**Gallus gallus DECR1, Uncharacterized protein**

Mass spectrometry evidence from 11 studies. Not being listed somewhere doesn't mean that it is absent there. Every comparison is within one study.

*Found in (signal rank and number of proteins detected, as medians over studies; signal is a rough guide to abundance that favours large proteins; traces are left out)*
- liver; no. 68 of 3300 (2 studies, 52 to 83)
- midbrain; no. 460 of 5800 (1 study)
- embryonic fibroblasts; no. 380 of 2300 (1 study)
- DT40 cells; no. 750 of 5100 (2 studies, 350 to 1100)
- bursa of Fabricius (Gallus gallus with Reticuloendotheliosis virus); no. 790 of 5600 (1 study)
- brain; no. 1000 of 6300 (1 study)
- chondrogenic micromass culture; no. 1200 of 5900 (1 study)
- breast muscle; no. 670 of 1300 (1 study)

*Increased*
- day 15 vs day 1 of chondrogenic culture — chondrogenic micromass cultures from chicken embryonic limb bud chondroprogenitor cells — 3× (n=3)
- day 6 vs day 1 of chondrogenic culture — chondrogenic micromass cultures from chicken embryonic limb bud chondroprogenitor cells — 1.8× (n=3)

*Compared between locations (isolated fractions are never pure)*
- migrasomes (trypsin) vs cell body — Gallus gallus embryo cells — 2.1× higher (n=2)